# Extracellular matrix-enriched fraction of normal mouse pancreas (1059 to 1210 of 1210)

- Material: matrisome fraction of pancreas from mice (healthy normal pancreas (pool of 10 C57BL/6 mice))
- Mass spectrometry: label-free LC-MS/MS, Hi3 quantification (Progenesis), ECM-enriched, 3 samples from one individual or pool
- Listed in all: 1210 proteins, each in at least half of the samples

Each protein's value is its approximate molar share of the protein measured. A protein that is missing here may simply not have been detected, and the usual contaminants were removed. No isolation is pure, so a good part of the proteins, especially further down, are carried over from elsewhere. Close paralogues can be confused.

gene	accession	protein name	share (ppm)	annotated in
Ttll12	Q3UDE2	Tubulin--tyrosine ligase-like protein 12	26	cytoplasm and midbody
Rpf2	Q9JJ80	Ribosome production factor 2 homolog	26	nucleus and nucleolus
Rab11a	P62492	Ras-related protein Rab-11A	26	cell membrane and endosome membrane
Psmc4	P54775	26S proteasome regulatory subunit 6B	26	cytoplasm and nucleus
Coro1c	Q9WUM4	Coronin-1C	26	cell membrane and cell projection
Lama1	P19137	Laminin subunit alpha-1	25	secreted and extracellular space
Gkn2	Q9CQS6	Gastrokine-2	25	secreted and Golgi
Tsg101	Q61187	Tumor susceptibility gene 101 protein	25	cytoplasm and early endosome membrane
Srp68	Q8BMA6	Signal recognition particle subunit SRP68	25	cytoplasm and nucleus
Dld	O08749	Dihydrolipoyl dehydrogenase, mitochondrial	25	mitochondrion and nucleus
Pdk1	Q8BFP9	[Pyruvate dehydrogenase (acetyl-transferring)] kinase isozyme 1, mitochondrial	25	mitochondrion
Upp1	P52624	Uridine phosphorylase 1	25	
Atp1b3	P97370	Sodium/potassium-transporting ATPase subunit beta-3	25	apical cell membrane and basolateral cell membrane
Abr	Q5SSL4	Active breakpoint cluster region-related protein	25	cell projection and dendritic spine
Ndufb11	O09111	NADH dehydrogenase [ubiquinone] 1 beta subcomplex subunit 11, mitochondrial	24	mitochondrion
Mfap5	Q9QZJ6	Microfibrillar-associated protein 5	24	secreted and extracellular space
Klc2	O88448	Kinesin light chain 2	24	cytoplasm and cytoskeleton
Apoa1	Q00623	Apolipoprotein A-I	24	secreted
Farp1	F8VPU2	FERM, ARHGEF and pleckstrin domain-containing protein 1	24	cell membrane and synapse
Vps4a/Fignl1	Q8VEJ9	Vacuolar protein sorting-associated protein 4A	23	late endosome membrane and midbody
Slc12a2	P55012	Solute carrier family 12 member 2	23	basolateral cell membrane
Parvb	Q9ES46	Beta-parvin	23	cell junction and focal adhesion
Ufsp2	Q99K23	Ufm1-specific protease 2	22	endoplasmic reticulum and cytoplasm
Kiaa0196	STRUM_MOUSE	WASH complex subunit strumpellin	22	
Rp2	Q9EPK2	Protein XRP2	22	cell membrane and cell projection
Ppp1cc	P63087	Serine/threonine-protein phosphatase PP1-gamma catalytic subunit	22	cytoplasm and nucleus
Cbs	Q91WT9	Cystathionine beta-synthase	22	cytoplasm and nucleus
Arl8a	Q8VEH3	ADP-ribosylation factor-like protein 8A	22	late endosome membrane and lysosome
Mgst1	Q91VS7	Microsomal glutathione S-transferase 1	22	endoplasmic reticulum and mitochondrion
Timp1	P12032	Metalloproteinase inhibitor 1	21	secreted
Tmed4	Q8R1V4	Transmembrane emp24 domain-containing protein 4	21	endoplasmic reticulum
Ube2l3	P68037	Ubiquitin-conjugating enzyme E2 L3	21	nucleus and cytoplasm
Pla2g4a	P47713	Cytosolic phospholipase A2	20	cytoplasm and Golgi
Cpt1a	P97742	Carnitine O-palmitoyltransferase 1, liver isoform	20	mitochondrion
Gsdmd	Q9D8T2	Gasdermin-D	20	cytoplasm and cytosol
Aebp1	Q640N1	Adipocyte enhancer-binding protein 1	20	secreted and cytoplasm
Fkbp4	P30416	Peptidyl-prolyl cis-trans isomerase FKBP4	20	cytoplasm and cytosol
Srsf10	Q9R0U0	Serine/arginine-rich splicing factor 10	20	nucleus
Ermp1	Q3UVK0	Endoplasmic reticulum metallopeptidase 1	20	endoplasmic reticulum
Srrt	Q99MR6	Serrate RNA effector molecule homolog	19	nucleus and nucleoplasm
Sec13	Q9D1M0	Protein SEC13 homolog	19	cytoplasmic vesicle and copii-coated vesicle membrane
Cdk5	P49615	Cyclin-dependent kinase 5	19	nucleus and cytoplasm
Ank1	Q02357	Ankyrin-1	19	cytoplasm and cytoskeleton
Pdlim5	Q8CI51	PDZ and LIM domain protein 5	19	postsynaptic density and presynapse
Ehd2	Q8BH64	EH domain-containing protein 2	19	cell membrane and membrane
Gar1	Q9CY66	H/ACA ribonucleoprotein complex subunit 1	18	nucleus and nucleolus
Mta1	Q8K4B0	Metastasis-associated protein MTA1	18	nucleus and cytoplasm
Pes1	Q9EQ61	Pescadillo homolog	18	nucleus and nucleolus
Cog2	Q921L5	Conserved oligomeric Golgi complex subunit 2	18	Golgi
Naa15	Q80UM3	N-alpha-acetyltransferase 15, NatA auxiliary subunit	18	cytoplasm and nucleus
Taldo1	Q93092	Transaldolase	18	nucleus and cytoplasm
Farsa	Q8C0C7	Phenylalanine--tRNA ligase alpha subunit	18	cytoplasm
Dhrs4	Q99LB2	Dehydrogenase/reductase SDR family member 4	17	peroxisome
Map4	P27546	Microtubule-associated protein 4	17	cytoplasm and cytoskeleton
Nmt1/Nmt2	O70310	Glycylpeptide N-tetradecanoyltransferase 1	17	cytoplasm and cytosol
Cbx3	P23198	Chromobox protein homolog 3	17	nucleus
Acsl1/Acsl5	P41216	Long-chain-fatty-acid--CoA ligase 1	17	mitochondrion and peroxisome
Esyt2	Q3TZZ7	Extended synaptotagmin-2	17	cell membrane and endoplasmic reticulum
Kank2	Q8BX02	KN motif and ankyrin repeat domain-containing protein 2	16	cytoplasm and mitochondrion
Picalm	Q7M6Y3	Phosphatidylinositol-binding clathrin assembly protein	16	cell membrane and membrane
Slc16a3	P57787	Monocarboxylate transporter 4	16	cell membrane and basolateral cell membrane
Col6a4	A2AX52	Collagen alpha-4(VI) chain	16	secreted and extracellular space
C1qa	P98086	Complement C1q subcomponent subunit A	16	secreted and cell surface
Aldh7a1	Q9DBF1	Alpha-aminoadipic semialdehyde dehydrogenase	15	cytoplasm and cytosol
Ugt1a6	Q64435	UDP-glucuronosyltransferase 1A6	15	microsome and endoplasmic reticulum
Acaca	Q5SWU9	Acetyl-CoA carboxylase 1	15	cytoplasm and cytosol
Psma5	Q9Z2U1	Proteasome subunit alpha type-5	15	cytoplasm and nucleus
Irf2bpl	Q8K3X4	Probable E3 ubiquitin-protein ligase IRF2BPL	14	nucleus
H2-Ab1	P14483	H-2 class II histocompatibility antigen, A beta chain	14	membrane
Fam49b	FA49B_MOUSE	Protein FAM49B	14	
P01864	P01864	Ig gamma-2A chain C region secreted form	14	secreted
Kng1	O08677	Kininogen-1	14	secreted and extracellular space
Ptgs1/Ptgs2	P22437	Prostaglandin G/H synthase 1	14	microsome membrane and endoplasmic reticulum
Zyx	Q62523	Zyxin	14	cytoplasm and cytoskeleton
Cat	P24270	Catalase	14	peroxisome
Arhgdib	Q61599	Rho GDP-dissociation inhibitor 2	13	cytoplasm and cytosol
Rap2c/Rap2a	Q8BU31	Ras-related protein Rap-2c	13	cytoplasm and recycling endosome membrane
Ckb	Q04447	Creatine kinase B-type	13	cytoplasm and cytosol
Avil	O88398	Advillin	13	cytoplasm and cytoskeleton
Sae1	Q9R1T2	SUMO-activating enzyme subunit 1	12	nucleus
Matr3	Q8K310	Matrin-3	11	nucleus
Soat1	Q61263	Sterol O-acyltransferase 1	11	endoplasmic reticulum
Ctsb	P10605	Cathepsin B	11	lysosome and melanosome
Pnkp	Q9JLV6	Bifunctional polynucleotide phosphatase/kinase	11	nucleus
Tbc1d8b	A3KGB4	TBC1 domain family member 8B	11	cytoplasm and cytosol
Mcm3	P25206	DNA replication licensing factor MCM3	11	nucleus and chromosome
Dusp3	Q9D7X3	Dual specificity protein phosphatase 3	11	nucleus and cytoplasm
Bmp1	P98063	Bone morphogenetic protein 1	11	Golgi and secreted
Arhgef40	Q3UPH7	Rho guanine nucleotide exchange factor 40	10	cytoplasm
Atg7	Q9D906	Ubiquitin-like modifier-activating enzyme ATG7	10	cytoplasm and preautophagosomal structure
Spta1	P08032	Spectrin alpha chain, erythrocytic 1	10	cytoplasm and cytoskeleton
Mical1	Q8VDP3	[F-actin]-monooxygenase MICAL1	10	cytoplasm and cytoskeleton
Gpd1l	Q3ULJ0	Glycerol-3-phosphate dehydrogenase 1-like protein	10	cytoplasm
Mapk1	P63085	Mitogen-activated protein kinase 1	10	cytoplasm and cytoskeleton
Hmga1	P17095	High mobility group protein HMG-I/HMG-Y	9.8	nucleus and chromosome
Rsl1d1	Q8BVY0	Ribosomal L1 domain-containing protein 1	9.5	nucleus and nucleolus
Cwh43	Q91YL7	PGAP2-interacting protein	9.2	membrane
Gart	Q64737	Trifunctional purine biosynthetic protein adenosine-3	9.2	
P4ha1	Q60715	Prolyl 4-hydroxylase subunit alpha-1	9.2	endoplasmic reticulum
Cyp3a13	Q64464	Cytochrome P450 3A13	9.1	endoplasmic reticulum and microsome membrane
Map1s	Q8C052	Microtubule-associated protein 1S	8.8	nucleus and cytoplasm
Scfd1	Q8BRF7	Sec1 family domain-containing protein 1	8.8	cytoplasm and endoplasmic reticulum
Snx12	O70493	Sorting nexin-12	8.8	membrane
Tuba1a/Tuba3a	P68369	Tubulin alpha-1A chain	8.7	cytoplasm and cytoskeleton
Tbxas1	P36423	Thromboxane-A synthase	8.5	endoplasmic reticulum
Apoe	P08226	Apolipoprotein E	8.4	secreted and extracellular space
Tns3	Q5SSZ5	Tensin-3	8.3	cell junction and focal adhesion
Mon2	Q80TL7	Protein MON2 homolog	8.3	early endosome membrane
Slc12a4	Q9JIS8	Solute carrier family 12 member 4	8.2	cell membrane
Apoh	Q01339	Beta-2-glycoprotein 1	8.2	secreted
Gdi2/Gdi1	Q61598	Rab GDP dissociation inhibitor beta	8	cytoplasm and membrane
Nup43	P59235	Nucleoporin Nup43	8	chromosome and centromere
Fkbp5	Q64378	Peptidyl-prolyl cis-trans isomerase FKBP5	7.9	cytoplasm and nucleus
Ogn	Q62000	Mimecan	7.7	secreted and extracellular space
Arhgap45	Q3TBD2	Rho GTPase-activating protein 45	7.7	cytoplasm and cell projection
Nup98	Q6PFD9	Nuclear pore complex protein Nup98-Nup96	7.7	nucleus and nuclear pore complex
Htra1	Q9R118	Serine protease HTRA1	7.5	cell membrane and secreted
Dhcr7	O88455	7-dehydrocholesterol reductase	7.4	endoplasmic reticulum
Serpina3c	P29621	Serine protease inhibitor A3C	7.2	secreted
C1qb	P14106	Complement C1q subcomponent subunit B	6.7	secreted and cell surface
Cisd2	Q9CQB5	CDGSH iron-sulfur domain-containing protein 2	6.6	endoplasmic reticulum and mitochondrion
Map2k2	Q63932	Dual specificity mitogen-activated protein kinase kinase 2	6.3	cytoplasm and membrane
Psmd5	Q8BJY1	26S proteasome non-ATPase regulatory subunit 5	6.3	
Igfbp3	P47878	Insulin-like growth factor-binding protein 3	6.3	secreted
Stip1	Q60864	Stress-induced-phosphoprotein 1	6.3	cytoplasm and nucleus
Mapk3/Flt3	Q63844	Mitogen-activated protein kinase 3	6.1	cytoplasm and nucleus
Bpgm	P15327	Bisphosphoglycerate mutase	5.6	
Itga2	Q62469	Integrin alpha-2	5.4	membrane
Rab27b	Q99P58	Ras-related protein Rab-27B	5.4	membrane and late endosome
Xpnpep1	Q6P1B1	Xaa-Pro aminopeptidase 1	5.1	cytoplasm and cytosol
Sting1	Q3TBT3	Stimulator of interferon genes protein	5	endoplasmic reticulum and cytoplasm
Zw10	O54692	Centromere/kinetochore protein zw10 homolog	4.8	cytoplasm and endoplasmic reticulum
Aimp2	Q8R010	Aminoacyl tRNA synthase complex-interacting multifunctional protein 2	4.6	cytoplasm and cytosol
Cnn2	Q08093	Calponin-2	4.5	
Col10a1	Q05306	Collagen alpha-1(X) chain	4.2	secreted and extracellular space
Inf2	Q0GNC1	Inverted formin-2	4.1	cytoplasm and perinuclear region
Smtn	Q921U8	Smoothelin	3.9	cytoplasm and cytoskeleton
Cox6b1	P56391	Cytochrome c oxidase subunit 6B1	3.8	mitochondrion
Slc25a24	Q8BMD8	Mitochondrial adenyl nucleotide antiporter SLC25A24	3.4	mitochondrion
Samd9l	Q69Z37	Sterile alpha motif domain-containing protein 9-like	3.3	early endosome and mitochondrion
Rpl7l1	Q9D8M4	Large ribosomal subunit protein uL30-like 1	3.2	
Elovl1	Q9JLJ5	Very long chain fatty acid elongase 1	3.2	endoplasmic reticulum
Stx12	Q9ER00	Syntaxin-12	2.9	endosome membrane and Golgi
Hmga2	P52927	High mobility group protein HMGI-C	2.8	nucleus
Adh5	P28474	Alcohol dehydrogenase class-3	2.5	cytoplasm
Zadh2	ZADH2_MOUSE	Zinc-binding alcohol dehydrogenase domain-containing protein 2	2.3	
Fhl3	Q9R059	Four and a half LIM domains protein 3	2.2	nucleus and cytoplasm
Fam188b	F188B_MOUSE	Probable ubiquitin carboxyl-terminal hydrolase FAM188B	2.1	
Aldh1a3	Q9JHW9	Retinaldehyde dehydrogenase 3	1.9	cytoplasm
Atp6v1a	P50516	V-type proton ATPase catalytic subunit A	1.7	cytoplasm and cytosol
Tapbp	Q9R233	Tapasin	1.4	endoplasmic reticulum
Fkbp10	Q61576	Peptidyl-prolyl cis-trans isomerase FKBP10	1.2	endoplasmic reticulum